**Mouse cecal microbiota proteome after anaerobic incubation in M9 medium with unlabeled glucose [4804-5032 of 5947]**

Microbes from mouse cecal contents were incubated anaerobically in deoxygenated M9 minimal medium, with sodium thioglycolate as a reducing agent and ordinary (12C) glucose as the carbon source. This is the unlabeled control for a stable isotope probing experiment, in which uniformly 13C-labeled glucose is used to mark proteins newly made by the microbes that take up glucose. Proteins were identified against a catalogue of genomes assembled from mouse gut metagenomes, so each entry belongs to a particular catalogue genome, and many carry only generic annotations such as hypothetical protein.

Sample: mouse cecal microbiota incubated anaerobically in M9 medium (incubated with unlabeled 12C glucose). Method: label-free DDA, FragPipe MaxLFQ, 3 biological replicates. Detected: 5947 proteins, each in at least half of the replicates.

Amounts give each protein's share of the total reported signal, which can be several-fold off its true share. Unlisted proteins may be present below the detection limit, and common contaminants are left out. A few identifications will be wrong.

MGYG000325729_00513 (Formate-dependent phosphoribosylglycinamide formyltransferase): 23 ppm, found in 2 of 3; MGYG000351510_02805 (30S ribosomal protein S16): 23 ppm; MGYG000358934_03234 (UDP-3-O-acyl-N-acetylglucosamine deacetylase): 23 ppm; MGYG000410442_01399 (Phosphoenolpyruvate carboxykinase (ATP)): 23 ppm; MGYG000321763_00625 (S-adenosylmethionine synthase): 23 ppm, found in 2 of 3; MGYG000368977_00553 (Xylose isomerase): 23 ppm; MGYG000325648_01597 (hypothetical protein): 23 ppm; MGYG000333189_02781 (6-phosphogluconolactonase): 23 ppm; MGYG000322089_00066 (hypothetical protein): 23 ppm; MGYG000385163_00039 (Carbamoyl-phosphate synthase large chain): 23 ppm; MGYG000326016_02772 (Pyruvate, phosphate dikinase): 23 ppm; MGYG000410399_01803 (Pyruvate carboxylase): 23 ppm; MGYG000323183_00303 (Acetyl-CoA acetyltransferase): 23 ppm; MGYG000374183_02713 (30S ribosomal protein S2): 23 ppm; MGYG000382787_01469 (DNA-directed RNA polymerase subunit alpha): 23 ppm, found in 2 of 3; MGYG000324300_02878 (4-deoxy-L-threo-5-hexosulose-uronate ketol-isomerase): 22 ppm; MGYG000325358_00248 (Tyrosine phenol-lyase): 22 ppm, found in 2 of 3; MGYG000322002_02459 (Caffeyl-CoA reductase-Etf complex subunit CarE): 22 ppm, found in 2 of 3; MGYG000322720_00733 (O-acetyl-L-homoserine sulfhydrylase): 22 ppm; MGYG000369289_02090 (4-O-beta-D-mannosyl-D-glucose phosphorylase): 22 ppm; MGYG000327560_01831 (Elongation factor Tu): 22 ppm; MGYG000322139_01789: 22 ppm; MGYG000337415_01137 (GTP cyclohydrolase 1): 22 ppm; MGYG000326574_00595 (S-adenosylmethionine:tRNA ribosyltransferase-isomerase): 22 ppm; MGYG000323189_00150 (50S ribosomal protein L15): 22 ppm.
MGYG000324807_00850 (Glucosamine-6-phosphate deaminase 1): 22 ppm; MGYG000322653_00136 (hypothetical protein): 22 ppm; MGYG000391499_00061 (hypothetical protein): 22 ppm; MGYG000322627_02217 (DNA-directed RNA polymerase subunit beta'): 22 ppm; MGYG000415411_01752 (Fructose-bisphosphate aldolase): 22 ppm, found in 2 of 3; MGYG000332774_02385 (Thymidine kinase): 22 ppm; MGYG000353575_00562 (ATP-dependent Clp protease ATP-binding subunit ClpX): 22 ppm; MGYG000322929_01088 (Formate acetyltransferase): 22 ppm; MGYG000332227_01988 (Histidine--tRNA ligase): 22 ppm; MGYG000325473_00757 (Glycine--tRNA ligase): 22 ppm; MGYG000325150_00847 (Arginine--tRNA ligase): 22 ppm; MGYG000343794_01591 (Aspartate kinase): 22 ppm, found in 2 of 3; MGYG000325714_01695 (Aldehyde-alcohol dehydrogenase): 22 ppm; MGYG000322973_01901 (putative ABC transporter ATP-binding protein): 22 ppm; MGYG000373358_00196 (hypothetical protein): 22 ppm; MGYG000347900_00732 (Uracil phosphoribosyltransferase): 22 ppm; MGYG000387647_02326 (Tryptophan synthase beta chain): 22 ppm; MGYG000327267_02812 (hypothetical protein): 22 ppm; MGYG000322928_03125 (NADP-specific glutamate dehydrogenase): 22 ppm; MGYG000380719_01000 (hypothetical protein): 22 ppm; MGYG000323759_00790 (UvrABC system protein B): 22 ppm; MGYG000337497_00477 (Carbon monoxide dehydrogenase/acetyl-CoA synthase subunit alpha): 22 ppm; MGYG000352045_03181 (hypothetical protein): 22 ppm; MGYG000322004_01325 (Adenylosuccinate synthetase): 22 ppm; MGYG000322503_01606 (Ketol-acid reductoisomerase (NADP(+))): 22 ppm.
MGYG000322523_00414 (Acetylornithine aminotransferase): 22 ppm; MGYG000321731_01081 (Aldehyde-alcohol dehydrogenase): 22 ppm; MGYG000326623_01642 (putative glucosamine-6-phosphate deaminase 2): 22 ppm; MGYG000328957_01159 (Proline--tRNA ligase): 22 ppm; MGYG000324846_01241 (Reverse rubrerythrin-1): 22 ppm, found in 2 of 3; MGYG000405633_02046 (O-acetylserine sulfhydrylase): 22 ppm; MGYG000328021_02048 (1-deoxy-D-xylulose-5-phosphate synthase): 22 ppm; MGYG000370572_01276 (hypothetical protein): 22 ppm; MGYG000325346_00073 (hypothetical protein): 22 ppm; MGYG000380147_01837 (Arginine biosynthesis bifunctional protein ArgJ): 22 ppm; MGYG000352897_01586 (Elongation factor G): 22 ppm; MGYG000324184_02337 (O-acetyl-L-homoserine sulfhydrylase): 22 ppm; MGYG000323431_00760 (Mannosylglucosyl-3-phosphoglycerate phosphatase): 22 ppm; MGYG000330513_00365 (30S ribosomal protein S9): 22 ppm; MGYG000321831_02569 (Lysine--tRNA ligase): 22 ppm; MGYG000342935_00365 (hypothetical protein): 22 ppm; MGYG000422345_00820 (Fused isobutyryl-CoA mutase): 22 ppm; MGYG000337007_00892 (Elongation factor P): 22 ppm, found in 2 of 3; Uqcrc2 (Cytochrome b-c1 complex subunit 2, mitochondrial): 22 ppm; MGYG000322177_02049 (Dihydroxy-acid dehydratase): 22 ppm; MGYG000325343_00685 (Hydroxypyruvate reductase): 22 ppm; MGYG000340927_01039 (Acyl-CoA dehydrogenase): 22 ppm; MGYG000322934_02663 (Acetate kinase): 22 ppm; MGYG000323917_00720 (Acetate kinase): 22 ppm; MGYG000433232_02168 (Formate acetyltransferase): 22 ppm.
MGYG000370269_01083 (tRNA-dihydrouridine synthase B): 22 ppm; MGYG000410739_00181 (Aspartate-semialdehyde dehydrogenase 2): 22 ppm; MGYG000369085_01256 (Dihydroanticapsin 7-dehydrogenase): 22 ppm; MGYG000410577_00772 (hypothetical protein): 22 ppm; MGYG000326362_01504 (hypothetical protein): 22 ppm; MGYG000434017_00980 (Ribonuclease Y): 22 ppm, found in 2 of 3; MGYG000406666_00528 (Multidrug resistance protein MdtA): 22 ppm; MGYG000397836_01056 (hypothetical protein): 22 ppm; MGYG000322960_02544 (30S ribosomal protein S16): 22 ppm; MGYG000350566_00144 (Phosphoenolpyruvate-protein phosphotransferase): 22 ppm; MGYG000327472_00095 (30S ribosomal protein S13): 22 ppm; MGYG000395576_01748 (DNA gyrase subunit A): 21 ppm; MGYG000410031_01782 (Caffeyl-CoA reductase-Etf complex subunit CarE): 21 ppm; MGYG000349428_01707 (hypothetical protein): 21 ppm; MGYG000396817_01655 (Short-chain-enoyl-CoA hydratase): 21 ppm; MGYG000323297_00110 (Phosphoenolpyruvate carboxykinase (ATP)): 21 ppm; MGYG000357595_03562 (hypothetical protein): 21 ppm, found in 2 of 3; MGYG000325475_00530 (Glucokinase): 21 ppm, found in 2 of 3; MGYG000326332_00249 (Acyl-CoA dehydrogenase, short-chain specific): 21 ppm; MGYG000323012_01723 (Glyceraldehyde-3-phosphate dehydrogenase): 21 ppm; MGYG000327811_02184 (hypothetical protein): 21 ppm; MGYG000321992_00545 (Iron-sulfur cluster assembly scaffold protein IscU): 21 ppm; MGYG000323352_02571 (Glyceraldehyde-3-phosphate dehydrogenase A): 21 ppm, found in 2 of 3; MGYG000327869_03453 (Serine hydroxymethyltransferase): 21 ppm; MGYG000393742_01743 (Leucine-, isoleucine-, valine-, threonine-, and alanine-binding protein): 21 ppm.
MGYG000324766_02117 (Shikimate dehydrogenase (NADP(+))): 21 ppm; MGYG000331866_00429 (hypothetical protein): 21 ppm; MGYG000355309_01363 (hypothetical protein): 21 ppm; MGYG000335015_01610 (Aminopeptidase E): 21 ppm; MGYG000327042_01588 (hypothetical protein): 21 ppm; MGYG000324890_00534 (Glutamine synthetase): 21 ppm, found in 2 of 3; MGYG000326433_03437 (hypothetical protein): 21 ppm; MGYG000375920_02824 (Chaperone protein DnaK): 21 ppm; MGYG000324422_00003 (RNA-splicing ligase RtcB): 21 ppm; MGYG000335064_02616 ((R)-2-hydroxyisocaproyl-CoA dehydratase alpha subunit): 21 ppm; MGYG000325351_00796 (DNA-directed RNA polymerase subunit beta'): 21 ppm; MGYG000326102_00618 (Histidinol dehydrogenase): 21 ppm; MGYG000326373_00291 (Peptidoglycan-associated lipoprotein): 21 ppm; MGYG000342809_01930 (Aryl-phospho-beta-D-glucosidase BglC): 21 ppm; MGYG000347531_02902 (NADH:quinone reductase): 21 ppm; MGYG000355852_02047 (hypothetical protein): 21 ppm; MGYG000321732_04152 (60 kDa chaperonin): 21 ppm; MGYG000328577_01661 (ATP-dependent 6-phosphofructokinase 2): 21 ppm; MGYG000324184_01065 (CDP-glucose 4,6-dehydratase): 21 ppm; MGYG000350944_01667 (hypothetical protein): 21 ppm; MGYG000324278_02026 (NADP-specific glutamate dehydrogenase): 21 ppm; MGYG000323433_01504 (Polyribonucleotide nucleotidyltransferase): 21 ppm; MGYG000328377_02592 (Nucleotide-binding protein YvcJ): 21 ppm; MGYG000333649_00465 (Crotonobetainyl-CoA reductase): 21 ppm; MGYG000411834_02013 (Histidine biosynthesis bifunctional protein HisIE): 21 ppm.
MGYG000332220_01826 (Acyl-[acyl-carrier-protein]--UDP-N-acetylglucosamine O-acyltransferase): 21 ppm; MGYG000343214_01037 (Outer membrane protein OprM): 21 ppm; MGYG000325351_01088 (NADP-dependent malic enzyme): 21 ppm; MGYG000356345_01313 (L-arabinose isomerase): 21 ppm; MGYG000327466_02257 (Amidophosphoribosyltransferase): 21 ppm; MGYG000321831_02899 (Transaldolase): 21 ppm; MGYG000325465_00976 (2-dehydro-3-deoxy-D-gluconate 5-dehydrogenase): 21 ppm; MGYG000351084_00640 (Glutamate decarboxylase): 21 ppm; MGYG000356345_01360 (DNA-binding protein HU): 21 ppm; MGYG000322367_00937 (ATP-dependent DNA helicase RecQ): 21 ppm; MGYG000371754_00311 (Oligopeptide-binding protein OppA): 21 ppm; MGYG000325953_01480 (hypothetical protein): 21 ppm; MGYG000322627_02183 (putative zinc-type alcohol dehydrogenase-like protein YjmD): 21 ppm; MGYG000406270_00877 (UDP-N-acetylmuramoylalanine--D-glutamate ligase): 21 ppm; MGYG000324920_00755 (putative ABC transporter ATP-binding protein): 21 ppm, found in 2 of 3; MGYG000355498_00579 (ATP-dependent 6-phosphofructokinase 2): 21 ppm; MGYG000388708_01563 (hypothetical protein): 21 ppm, found in 2 of 3; MGYG000321847_01828 (hypothetical protein): 21 ppm; MGYG000365627_00341 (hypothetical protein): 21 ppm; MGYG000335389_00803 (Acetyl-CoA acetyltransferase): 21 ppm, found in 2 of 3; MGYG000432182_00298 (Glycogen phosphorylase): 21 ppm, found in 2 of 3; MGYG000397842_01205 (Elongation factor G): 21 ppm; MGYG000380129_01123 (2-methylcitrate synthase): 21 ppm; MGYG000357520_01784 (hypothetical protein): 21 ppm; MGYG000327574_01759 (3D-(3,5/4)-trihydroxycyclohexane-1,2-dione hydrolase): 21 ppm, found in 2 of 3.
MGYG000331887_02286 (Ribose import binding protein RbsB): 21 ppm; MGYG000391272_00763 (Methyl-accepting chemotaxis protein II): 21 ppm; MGYG000323199_00586 (Leucine--tRNA ligase): 21 ppm; MGYG000366150_01010 (Apulose-4-phosphate transketolase subunit A): 21 ppm; MGYG000331866_01405 (PhoH-like protein): 21 ppm; MGYG000322973_00568 (60 kDa chaperonin): 21 ppm; MGYG000329996_01798 (Triosephosphate isomerase): 21 ppm; Krt8 (Keratin, type II cytoskeletal 8): 21 ppm; MGYG000354315_00355 (Aldehyde-alcohol dehydrogenase): 21 ppm; MGYG000326488_00884 (Galactokinase): 21 ppm; MGYG000328404_00503 (50S ribosomal protein L15): 21 ppm; MGYG000412059_01054 (putative glucosamine-6-phosphate deaminase 2): 21 ppm; MGYG000324766_01213 (hypothetical protein): 21 ppm; MGYG000329698_02041 (Ribosome-recycling factor): 21 ppm; MGYG000354261_00606 (Cytidylate kinase): 21 ppm; MGYG000353436_00340 (Aspartate--tRNA ligase): 21 ppm; MGYG000325328_01498 (Anaerobic sulfite reductase subunit C): 21 ppm; MGYG000371912_01294 (hypothetical protein): 21 ppm; MGYG000323043_01152 (hypothetical protein): 21 ppm; MGYG000324730_02358 (hypothetical protein): 20 ppm; MGYG000323435_01813 (hypothetical protein): 20 ppm; MGYG000336278_00367 (hypothetical protein): 20 ppm; MGYG000330231_01894 (Ribonuclease Y): 20 ppm; MGYG000322486_02335 (PTS system N-acetylglucosamine-specific EIICBA component): 20 ppm; MGYG000322540_00944 (hypothetical protein): 20 ppm.
MGYG000334368_01357 (hypothetical protein): 20 ppm; MGYG000330452_01090 (Corrinoid/iron-sulfur protein large subunit): 20 ppm; MGYG000332227_00470 (tRNA threonylcarbamoyladenosine biosynthesis protein TsaE): 20 ppm, found in 2 of 3; MGYG000424451_01932 (D-alanine--D-alanyl carrier protein ligase): 20 ppm; MGYG000325291_01961 (Ribonuclease R): 20 ppm; MGYG000330069_01928 (Pyruvate, phosphate dikinase): 20 ppm; MGYG000327109_00710 (Phosphoglycerate kinase): 20 ppm; MGYG000326623_00639 (hypothetical protein): 20 ppm; MGYG000329937_00453 (30S ribosomal protein S1): 20 ppm; MGYG000324705_00165 (hypothetical protein): 20 ppm; MGYG000344032_00505 (Carbon monoxide dehydrogenase/acetyl-CoA synthase subunit alpha): 20 ppm, found in 2 of 3; MGYG000339888_01535 (Aldehyde-alcohol dehydrogenase): 20 ppm, found in 2 of 3; MGYG000326332_00725 (30S ribosomal protein S16): 20 ppm; MGYG000361547_02906 (hypothetical protein): 20 ppm; MGYG000323518_00631 (Cell shape-determining protein MreB): 20 ppm; MGYG000325620_00024 (Threonine--tRNA ligase): 20 ppm; MGYG000351745_00998 (Tol-Pal system protein TolQ): 20 ppm; MGYG000325663_00787 (3-oxoacyl-[acyl-carrier-protein] synthase 2): 20 ppm; MGYG000325315_01195 (Chaperone protein DnaK): 20 ppm; MGYG000389063_00561 (50S ribosomal protein L7/L12): 20 ppm; MGYG000329835_01628 (L-lysine 2,3-aminomutase): 20 ppm; MGYG000323038_00546 (30S ribosomal protein S10): 20 ppm, found in 2 of 3; MGYG000324638_02645 (60 kDa chaperonin): 20 ppm; MGYG000345479_00240 (hypothetical protein): 20 ppm; MGYG000347494_00164 (hypothetical protein): 20 ppm.
MGYG000323988_00420 (Autoinducer 2-binding protein LsrB): 20 ppm; MGYG000327386_02427 (Cobyric acid synthase): 20 ppm; MGYG000336511_03550 (Lactose-binding protein): 20 ppm; MGYG000325656_01564 (Glyceraldehyde-3-phosphate dehydrogenase A): 20 ppm; MGYG000424983_00188 (Triosephosphate isomerase): 20 ppm; MGYG000355823_00578 (50S ribosomal protein L16): 20 ppm; MGYG000326304_01798 (Phosphoglucomutase): 20 ppm; MGYG000328890_01638 (Phosphoribosylformylglycinamidine synthase): 20 ppm, found in 2 of 3; MGYG000322837_01958 (Glycogen phosphorylase): 20 ppm; MGYG000409101_02897 (Ribonuclease J1): 20 ppm; MGYG000325719_00130 (Ribose-phosphate pyrophosphokinase): 20 ppm; MGYG000321711_00963 (DNA-directed RNA polymerase subunit beta'): 20 ppm; MGYG000415777_01954 (ATP synthase subunit beta): 20 ppm; MGYG000326041_01999 (hypothetical protein): 20 ppm; MGYG000348471_00815 (Phosphoenolpyruvate carboxykinase (ATP)): 20 ppm; MGYG000327973_00285 (50S ribosomal protein L15): 20 ppm, found in 2 of 3; MGYG000364893_01819 (hypothetical protein): 20 ppm; MGYG000373153_01343 (Carbamoyl-phosphate synthase large chain): 20 ppm; MGYG000366287_02807 (Bifunctional oligoribonuclease and PAP phosphatase NrnA): 20 ppm; MGYG000325346_02416 (Oligosaccharide 4-alpha-D-glucosyltransferase): 20 ppm; MGYG000413291_01249 (Caffeyl-CoA reductase-Etf complex subunit CarD): 20 ppm; Anxa4 (Annexin A4): 20 ppm; MGYG000350358_01977 (30S ribosomal protein S8): 20 ppm; MGYG000325567_00526 (hypothetical protein): 20 ppm, found in 2 of 3; MGYG000327547_00074 (O-acetyl-L-homoserine sulfhydrylase): 20 ppm, found in 2 of 3.
MGYG000337746_02482 (hypothetical protein): 20 ppm; MGYG000322503_03845 (30S ribosomal protein S4): 20 ppm; MGYG000322729_00208 (hypothetical protein): 20 ppm; MGYG000326183_00970 (L-arabinose transport system permease protein AraQ): 20 ppm, found in 2 of 3.